Title: SAG-related sequence SRS54 (TGGT1_315740) in Toxoplasma gondii

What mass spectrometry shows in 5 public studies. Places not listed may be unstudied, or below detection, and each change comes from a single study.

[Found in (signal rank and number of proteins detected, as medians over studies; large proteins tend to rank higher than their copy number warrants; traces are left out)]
- tachyzoites [#1600 of 4400 (3 studies, 1200 to 1800)]
- cultured cells [#1300 of 2600 (1 study)]

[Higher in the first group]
- 1% oxygen vs 21% oxygen, in parasites with wild-type TgPRO [Toxoplasma gondii tachyzoites (RH dKU80 background) complemented with TgPRO, grown in human fibroblasts and isolated]: 1.7-fold (n=3)